== UDP-N-acetylglucosamine transferase subunit ALG13 (ALG13) in Saccharomyces cerevisiae ==

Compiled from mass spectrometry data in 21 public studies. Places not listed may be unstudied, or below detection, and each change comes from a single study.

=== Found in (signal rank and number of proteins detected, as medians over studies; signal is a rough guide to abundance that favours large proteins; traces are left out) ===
- meiotic cells: no. 1400 of 2600 (1 study)
- cultured cells: no. 2100 of 3900 (16 studies, middle half 1900 to 2200)

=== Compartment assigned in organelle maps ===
- endoplasmic reticulum: yeast cells

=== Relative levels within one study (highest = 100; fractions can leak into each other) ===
- fractions of cultured cells: ER membranes, Rtn1 immunoisolation 100, carbonate-washed membranes 25, crude membranes 15, whole 10

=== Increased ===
- tunicamycin (4 h) vs untreated, in wild-type Saccharomyces cerevisiae cells grown in SCD medium: 1.6-fold (n=4)
- 37 °C vs 23 °C in wild type, in mitochondria isolated from Saccharomyces cerevisiae YPH499 cells: 1.7-fold (n=4)

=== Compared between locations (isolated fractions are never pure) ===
- Elo3-isolated ER membranes vs whole cell lysate, in Saccharomyces cerevisiae cells expressing Elo3 bait grown in SCD complete medium: 8.9-fold higher (n=3)
- Rtn1-isolated ER membranes vs whole cell lysate, in Saccharomyces cerevisiae cells expressing Rtn1 bait grown in SCD complete medium: 9.8-fold higher (n=3)